== Proximity labelling of GPER1-APEX2 versus cytosolic APEX2 in human HEK293T cells ==

GPER1 is a seven-transmembrane receptor proposed to mediate rapid estrogen signalling. Here it was tagged with 3xFLAG, fused to the peroxidase APEX2 and expressed transiently in HEK293T cells, which have no GPER1 of their own. A brief pulse of biotin-phenol and hydrogen peroxide biotinylated proteins near the fusion, and these were captured on streptavidin. The comparison is against cells expressing APEX2 with a nuclear export signal, which labels the general cytosol.

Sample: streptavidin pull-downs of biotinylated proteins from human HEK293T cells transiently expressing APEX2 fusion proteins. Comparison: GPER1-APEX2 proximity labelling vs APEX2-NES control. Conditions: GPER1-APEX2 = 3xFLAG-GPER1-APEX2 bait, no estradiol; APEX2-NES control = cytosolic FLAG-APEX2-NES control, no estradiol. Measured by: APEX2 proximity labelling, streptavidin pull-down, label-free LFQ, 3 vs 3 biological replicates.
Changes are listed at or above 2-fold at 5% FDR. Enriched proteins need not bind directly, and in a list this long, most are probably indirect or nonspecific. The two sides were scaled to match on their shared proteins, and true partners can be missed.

Of 5207 proteins tested, 386 were enriched.

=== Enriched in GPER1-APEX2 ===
gene	protein id	factor	q
COLGALT1	Q8NBJ5	250-fold	7e-05
PRKCSH	P14314	200-fold	7e-05
ERP29	P30040	160-fold	5e-05
IKBIP	Q70UQ0	150-fold	0.002
PLOD3	O60568	150-fold	0.0002
FKBP10	Q96AY3	87-fold	5e-05
APMAP	Q9HDC9	84-fold	0.0007
P3H1	Q32P28	71-fold	7e-05
LRPAP1	P30533	63-fold	0.004
P4HA2	O15460	61-fold	0.0002
ADAMTS1	Q9UHI8	56-fold	0.0007
ERO1A	Q96HE7	54-fold	5e-05
CALR	P27797	46-fold	5e-05
SELENOT	P62341	44-fold	0.0008
PPP1R15A	O75807	42-fold	0.01
EMILIN3	Q9NT22	42-fold	0.0002
DIPK2A	Q8NDZ4	42-fold	0.005
LAMC1	P11047	41-fold	0.0001
PIGS	Q96S52	40-fold	0.007
SDF4	Q9BRK5	39-fold	0.0002
UGGT1	Q9NYU2	38-fold	0.001
TOR3A	Q9H497	31-fold	0.0002
POGLUT3	Q7Z4H8	31-fold	0.0005
TTC17	Q96AE7	27-fold	0.0002
TOR1B	O14657	25-fold	0.001
GLG1	Q92896	24-fold	0.0004
TMED9	Q9BVK6	23-fold	0.001
P4HA1	P13674	22-fold	0.0005
PDIA3	P30101	22-fold	0.0001
APP	P05067	22-fold	0.002
TMX4	Q9H1E5	22-fold	0.001
CREB3L2	Q70SY1	22-fold	0.005
POMK	Q9H5K3	20-fold	0.0005
SIL1	Q9H173	19-fold	0.003
P4HB	P07237	19-fold	5e-05
GALNT2	Q10471	19-fold	0.0008
MOGS	Q13724	18-fold	0.0004
PDIA4	P13667	18-fold	5e-05
CRTAP	O75718	18-fold	0.0005
FBLN1	B1AHL2	17-fold	0.005
EDEM3	Q9BZQ6	16-fold	0.004
SEL1L	Q9UBV2	16-fold	0.001
MAGT1	Q9H0U3	15-fold	0.0002
DNAJC3	Q13217	14-fold	0.001
TMED3	Q9Y3Q3	14-fold	0.003
GANAB	Q14697	14-fold	0.0001
NOMO2/NOMO3	Q5JPE7	14-fold	5e-05
SDF2L1	Q9HCN8	13-fold	0.0002
MINPP1	Q9UNW1	13-fold	0.001
DNAJB11	Q9UBS4	12-fold	7e-05
PLOD2	O00469	12-fold	0.0002
PRDX4	Q13162	12-fold	5e-05
TMED10	P49755	12-fold	0.0002
CALU	O43852	12-fold	0.0001
ATP6AP1	Q15904	12-fold	0.0002
SELENOF	O60613	11-fold	0.002
B4GAT1	O43505	11-fold	0.002
HSP90B1	P14625	10-fold	0.0002
EMC1	Q8N766	10-fold	8e-05
LMAN1	P49257	10-fold	5e-05
RCN1	Q15293	9.9-fold	0.0005
ASPH	Q12797	9.9-fold	0.002
PLOD1	Q02809	9.8-fold	0.0002
HS6ST2	Q96MM7	9.4-fold	0.001
TXNDC5	Q8NBS9	8.8-fold	7e-05
XXYLT1	Q8NBI6	8.7-fold	0.01
ADPGK	Q9BRR6	8.4-fold	0.0007
GGCX	P38435	8.4-fold	0.005
CHPF2	Q9P2E5	8.1-fold	0.006
MLEC	Q14165	7.9-fold	0.0001
CLPTM1	O96005	7.7-fold	0.0002
SHMT2	P34897	7.6-fold	0.04
ERP44	Q9BS26	7.5-fold	7e-05
ENDOD1	O94919	7.5-fold	0.005
NUCB2	P80303	7.1-fold	0.005
HYOU1	Q9Y4L1	7.1-fold	0.0002
TMED7	Q9Y3B3	7-fold	0.003
CKAP4	Q07065	6.9-fold	0.0002
DDOST	P39656	6.9-fold	0.0002
SIGMAR1	Q99720	6.7-fold	0.001
CANX	P27824	6.4-fold	7e-05
CLGN	O14967	6.3-fold	0.001
NOMO1	Q15155	6.3-fold	0.003
CYB5A	P00167	6.2-fold	0.002
PDIA6	Q15084	6.1-fold	0.0004
VMP1	Q96GC9	5.9-fold	0.01
GLA	P06280	5.9-fold	0.003
ACADM	P11310	5.8-fold	0.002
EXT2	Q93063	5.8-fold	0.01
APLP2	Q06481	5.7-fold	0.002
RPS27A	P62979	5.7-fold	0.0002
RPL36AL/RPL36A	Q969Q0	5.5-fold	0.007
PTDSS2	Q9BVG9	5.5-fold	0.002
TMUB1	Q9BVT8	5.4-fold	0.003
PIGK	Q92643	5.3-fold	0.002
TMTC3	Q6ZXV5	5.2-fold	0.0008
LGALS3BP	Q08380	5.1-fold	0.003
ALCAM	Q13740	5-fold	0.003
NDUFB8	O95169	5-fold	0.04
KLHDC4	Q8TBB5	4.9-fold	0.007
FUCA2	Q9BTY2	4.8-fold	0.009
HSPA5	P11021	4.8-fold	0.0002
PDIA5	Q14554	4.8-fold	0.004
LRP1	Q07954	4.8-fold	0.004
ERLIN1	O75477	4.8-fold	0.001
CCDC47	Q96A33	4.8-fold	0.0002
ERMP1	Q7Z2K6	4.8-fold	0.006
PIGO	Q8TEQ8	4.7-fold	0.006
CES3	Q6UWW8	4.7-fold	0.01
BCAP31	P51572	4.7-fold	0.0002
BSG	P35613	4.6-fold	0.0009
EMC2	Q15006	4.6-fold	0.0008
UBQLN4	Q9NRR5	4.5-fold	0.0008
TAX1BP1	Q86VP1	4.5-fold	0.005
TM9SF2	Q99805	4.5-fold	0.002
POMT2	Q9UKY4	4.5-fold	0.003
DNAJC10	Q8IXB1	4.4-fold	0.0006
COX4I1	P13073	4.4-fold	0.008
UBQLN2	Q9UHD9	4.3-fold	0.0008
MMGT1	Q8N4V1	4.1-fold	0.003
SSR1	P43307	4.1-fold	0.0009
TRAPPC3	O43617	4-fold	0.01
NUP210	Q8TEM1	4-fold	0.0003
POMT1	Q9Y6A1	4-fold	0.004
TMEM131	Q92545	3.9-fold	0.004
SSR4	P51571	3.9-fold	0.0006
TOR1AIP2	Q8NFQ8	3.9-fold	0.0006
FAM241A	Q8N8J7	3.9-fold	0.002
LSS	P48449	3.8-fold	0.02
RPN1	P04843	3.7-fold	0.0002
REEP2	Q9BRK0	3.7-fold	0.02
TMX2	Q9Y320	3.7-fold	0.008
ERLIN2	O94905	3.6-fold	0.008
TMX3	Q96JJ7	3.6-fold	0.0009
DHCR24	Q15392	3.6-fold	0.002
PIGT	Q969N2	3.6-fold	0.02
HOXA9	P31269	3.5-fold	0.0008
EBP	Q15125	3.5-fold	0.004
ATP6AP2	O75787	3.5-fold	0.001
HLA-DRB1	P01911	3.5-fold	0.03
UBE2J1	Q9Y385	3.5-fold	0.001
ERGIC3	Q9Y282	3.4-fold	0.007
MRPL46	Q9H2W6	3.4-fold	0.02
NENF	Q9UMX5	3.4-fold	0.0006
DIABLO	Q9NR28	3.4-fold	0.03
ISOC2	Q96AB3	3.4-fold	0.02
CLPTM1L	Q96KA5	3.4-fold	0.0008
STT3B	Q8TCJ2	3.3-fold	0.0004
RPL27A	P46776	3.3-fold	0.0006
RPL19	P84098	3.3-fold	0.0004
TMED8	Q6PL24	3.2-fold	0.01
DHRS7	Q9Y394	3.2-fold	0.02
PSMA2	P25787	3.2-fold	0.01
RNF170	Q96K19	3.2-fold	0.003
OGFOD1	Q8N543	3.1-fold	0.007
ERGIC1	Q969X5	3.1-fold	0.0007
CAMLG	P49069	3.1-fold	0.003
RPL4	P36578	3.1-fold	0.0008
PSMB3	P49720	3.1-fold	0.009
GPX8	Q8TED1	3.1-fold	0.01
APOL2	Q9BQE5	3.1-fold	0.03
EMC4	Q5J8M3	3-fold	0.02
RPL27	P61353	3-fold	0.009
SNX13	Q9Y5W8	3-fold	0.03
TMCO1	Q9UM00	3-fold	0.006
ATP13A1	Q9HD20	3-fold	0.002
FAIM	Q9NVQ4	3-fold	0.01
SUCLG2	Q96I99	3-fold	0.02
DUSP9	Q99956	2.9-fold	0.01
STIM1	Q13586	2.9-fold	0.0008
CFAP36	Q96G28	2.9-fold	0.04
NAF1	Q96HR8	2.9-fold	0.003
GOLPH3L	Q9H4A5	2.9-fold	0.007
USP13	Q92995	2.9-fold	0.003
PSMB6	P28072	2.9-fold	0.006
BAG6	P46379	2.9-fold	0.003
C6orf120	Q7Z4R8	2.8-fold	0.002
CCPG1	Q9ULG6	2.8-fold	0.02
AMFR	Q9UKV5	2.8-fold	0.003
RPN2	P04844	2.8-fold	0.0007
HSPE1	P61604	2.8-fold	0.003
UBQLN1	Q9UMX0	2.8-fold	0.0008
MRPL47	Q9HD33	2.8-fold	0.03
CS	O75390	2.8-fold	0.01
ELOVL1	Q9BW60	2.8-fold	0.002
OGFR	Q9NZT2	2.8-fold	0.004
MBOAT2	Q6ZWT7	2.8-fold	0.01
FAM8A1	Q9UBU6	2.8-fold	0.006
LMAN2L	Q9H0V9	2.8-fold	0.002
EMC8	O43402	2.8-fold	0.006
TMT1B	Q6UX53	2.7-fold	0.006
NBR1	Q14596	2.7-fold	0.02
ETFB	P38117	2.7-fold	0.003
SGTA	O43765	2.7-fold	0.01
CRADD	P78560	2.7-fold	0.03
PSMB5	P28074	2.7-fold	0.009
TMX1	Q9H3N1	2.7-fold	0.0005
NEK1	Q96PY6	2.7-fold	0.02
PRXL2A	Q9BRX8	2.7-fold	0.01
TAP1	Q03518	2.7-fold	0.01
LEMD2	Q8NC56	2.7-fold	0.005
SEC62	Q99442	2.7-fold	0.04
SHQ1	Q6PI26	2.7-fold	0.04
PIGG	Q5H8A4	2.6-fold	0.04
RPL8	P62917	2.6-fold	0.0005
NDUFA5	Q16718	2.6-fold	0.02
AGPAT3	Q9NRZ7	2.6-fold	0.04
KDSR	Q06136	2.6-fold	0.04
ZFAND2B	Q8WV99	2.6-fold	0.02
PGRMC1	O00264	2.6-fold	0.0005
AAGAB	Q6PD74	2.6-fold	0.005
UNC119	Q13432	2.6-fold	0.04
PSMA7	O14818	2.6-fold	0.001
RNF126	Q9BV68	2.6-fold	0.006
RPL18	Q07020	2.6-fold	0.001
PSMA6	P60900	2.5-fold	0.003
ENPP1	P22413	2.5-fold	0.03
TOR1AIP1	Q5JTV8	2.5-fold	0.0008
UBAC2	Q8NBM4	2.5-fold	0.005
HAX1	O00165	2.5-fold	0.006
PREB	Q9HCU5	2.5-fold	0.002
ACAD11	Q709F0	2.5-fold	0.01
NDUFB9	Q9Y6M9	2.5-fold	0.009
MRPL41	Q8IXM3	2.5-fold	0.01
ACO2	Q99798	2.5-fold	0.003
ZMPSTE24	O75844	2.5-fold	0.007
STT3A	P46977	2.4-fold	0.003
ARL6IP5	O75915	2.4-fold	0.004
RPL10	P27635	2.4-fold	0.001
SSBP1	Q04837	2.4-fold	0.004
JPH1	Q9HDC5	2.4-fold	0.02
GGT7	Q9UJ14	2.4-fold	0.005
FADS2	O95864	2.4-fold	0.01
PSMA1	P25786	2.4-fold	0.002
UBXN1	Q04323	2.4-fold	0.003
SEC63	Q9UGP8	2.4-fold	0.001
NDUFA2	O43678	2.4-fold	0.02
GGA3	Q9NZ52	2.4-fold	0.05
PTGS2	P35354	2.4-fold	0.05
ZNHIT2	Q9UHR6	2.4-fold	0.01
PSMB1	P20618	2.4-fold	0.006
GPRASP2	Q96D09	2.3-fold	0.02
PLD3	Q8IV08	2.3-fold	0.02
PSMC3	P17980	2.3-fold	0.001
LMF2	Q9BU23	2.3-fold	0.03
CEPT1	Q9Y6K0	2.3-fold	0.04
MRPS25	P82663	2.3-fold	0.03
RNF31	Q96EP0	2.3-fold	0.02
ZNF768	Q9H5H4	2.3-fold	0.05
SGTB	Q96EQ0	2.3-fold	0.04
CLCC1	Q96S66	2.3-fold	0.0009
PTGES2	Q9H7Z7	2.3-fold	0.009
ALDH3A2	P51648	2.3-fold	0.005
TARDBP	Q13148	2.3-fold	0.01
TRIM32	Q13049	2.3-fold	0.01
SUCO	Q9UBS9	2.3-fold	0.04
PSMA5	P28066	2.3-fold	0.003
DCAKD	Q8WVC6	2.3-fold	0.005
DNAJB14	Q8TBM8	2.3-fold	0.02
PGRMC2	O15173	2.3-fold	0.003
NACA	Q13765	2.3-fold	0.002
MRPS23	Q9Y3D9	2.2-fold	0.01
ACACB	O00763	2.2-fold	0.007
TRAFD1	O14545	2.2-fold	0.004
PPP2R1B	P30154	2.2-fold	0.006
NEU1	Q99519	2.2-fold	0.02
WFS1	H0Y9G5	2.2-fold	0.02
RPL32	P62910	2.2-fold	0.005
PCCB	P05166	2.2-fold	0.008
GAA	P10253	2.2-fold	0.02
TMEM161A	Q9NX61	2.2-fold	0.01
SPCS3	P61009	2.2-fold	0.002
NCLN	Q969V3	2.2-fold	0.002
MRPL13	Q9BYD1	2.2-fold	0.04
MRPL2	Q5T653	2.2-fold	0.01
CYC1	P08574	2.2-fold	0.02
ZC3H3	Q8IXZ2	2.2-fold	0.009
TYMS	P04818	2.2-fold	0.02
MOSPD1	Q9UJG1	2.2-fold	0.01
ETFA	P13804	2.2-fold	0.03
EPHX1	P07099	2.2-fold	0.003
GOLIM4	O00461	2.2-fold	0.02
HSPB1	P04792	2.2-fold	0.003
FBXO44	B7Z1P2	2.2-fold	0.02
MRPL23	Q16540	2.2-fold	0.007
DNAJB1	P25685	2.2-fold	0.01
DNAJC16	Q9Y2G8	2.2-fold	0.03
PCCA	P05165	2.2-fold	0.005
ERN1	O75460	2.1-fold	0.02
FADD	Q13158	2.1-fold	0.04
MIA3	Q5JRA6	2.1-fold	0.002
POR	P16435	2.1-fold	0.002
DHFR	P00374	2.1-fold	0.02
DERL2	Q9GZP9	2.1-fold	0.006
RPL15	P61313	2.1-fold	0.003
CISD2	Q8N5K1	2.1-fold	0.02
RPL13	P26373	2.1-fold	0.0008
MRPL28	Q13084	2.1-fold	0.02
SPCS1	Q9Y6A9	2.1-fold	0.02
FDXR	P22570	2.1-fold	0.04
DNAJB12	Q9NXW2	2.1-fold	0.006
PSMC5	P62195	2.1-fold	0.003
RPL23A	P62750	2.1-fold	0.001
PSMD2	Q13200	2.1-fold	0.003
HPCAL1	P37235	2.1-fold	0.03
UGT8	Q16880	2.1-fold	0.03
LTV1	Q96GA3	2.1-fold	0.003
SAR1A	Q9NR31	2.1-fold	0.004
RANBP1	P43487	2.1-fold	0.003
UBXN4	Q92575	2.1-fold	0.009
DIAPH3	Q9NSV4	2.1-fold	0.01
H3C15/H3-4	Q71DI3	2-fold	0.003
PSMD1	Q99460	2-fold	0.002
DHRS13	Q6UX07	2-fold	0.03
BAG2	O95816	2-fold	0.002
UBR2	Q8IWV8	2-fold	0.03
ZNG1B/ZNG1A/ZNG1C/…	Q8IUF1	2-fold	0.007
HGH1	Q9BTY7	2-fold	0.02
MCCC1	Q96RQ3	2-fold	0.006
ABHD12	Q8N2K0	2-fold	0.007
MDH2	P40926	2-fold	0.01
SAR1B	Q9Y6B6	2-fold	0.01
GPX1	P07203	2-fold	0.05
SUN2	Q9UH99	2-fold	0.02
CYB5B	O43169	2-fold	0.003
AGPAT1	Q99943	2-fold	0.02
MRPL24	Q96A35	2-fold	0.02
ACACA	Q13085	2-fold	0.0008

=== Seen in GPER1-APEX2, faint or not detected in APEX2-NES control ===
gene name	accession	replicates detected
GPER1	Q99527	3/3
PCYOX1	Q9UHG3	3/3
MESD	Q14696	3/3
TMED4	Q7Z7H5	3/3
FKBP7	Q9Y680	3/3
POMGNT2	Q8NAT1	3/3
FKBP9	O95302	3/3
B3GLCT	Q6Y288	3/3
OS9	Q13438	3/3
FAM3C	Q92520	3/3
FBN2	P35556	3/3
SUMF2	Q8NBJ7	3/3
P3H4	Q92791	3/3
GPAA1	O43292	3/3
EMILIN2	Q9BXX0	3/3
TXNDC15	Q96J42	3/3
GXYLT1	Q4G148	3/3
DESI1	Q6ICB0	3/3
POFUT1	Q9H488	3/3
EMC10	Q5UCC4	3/3
MCFD2	Q8NI22	3/3
CRELD2	Q6UXH1	3/3
MANF	P55145	3/3
NPTN	Q9Y639	3/3
LYZ	P61626	3/3
HSPA13	P48723	3/3
SDF2	Q99470	3/3
CNPY3	Q9BT09	3/3
B3GALT6	Q96L58	3/3
FKBP14	Q9NWM8	3/3
FAM20B	O75063	3/3
FAM3A	P98173	3/3
PIGX	Q8TBF5	3/3
ERO1B	Q86YB8	3/3
CRELD1	Q96HD1	3/3
GALNT16	Q8N428	3/3
POFUT2	Q9Y2G5	3/3
CNPY2	F8VXJ7	3/3
CCDC134	Q9H6E4	3/3
BPNT2	Q9NX62	3/3
GALNT1	Q10472	3/3
TMEM259	Q4ZIN3	3/3
HERPUD1	Q15011	3/3
COL4A2	P08572	3/3
LAMA5	O15230	3/3
CHST14	Q8NCH0	3/3
B3GAT3	O94766	3/3
HEXB	P07686	3/3
OGFOD3	Q6PK18	3/3
ECI1	P42126	3/3
H6PD	O95479	3/3
GPC6	Q9Y625	3/3
PCSK6	P29122	3/3
UGGT2	Q9NYU1	3/3
CYB5D2	Q8WUJ1	3/3
GALNT7	Q86SF2	3/3
COL18A1	P39060	3/3
POGLUT1	Q8NBL1	3/3

The most enriched proteins are residents of the endoplasmic reticulum lumen and secretory pathway: collagen-modifying enzymes (COLGALT1, PLOD3, P3H1, P4HA1, P4HA2), folding factors (CALR, PDIA3, ERP29, ERO1A, UGGT1), the glucosidase II subunit PRKCSH, and the torsins TOR1B and TOR3A. Because the control labels the cytosol, enrichment largely reflects the compartment the overexpressed receptor occupies, chiefly the ER, and does not by itself prove direct binding.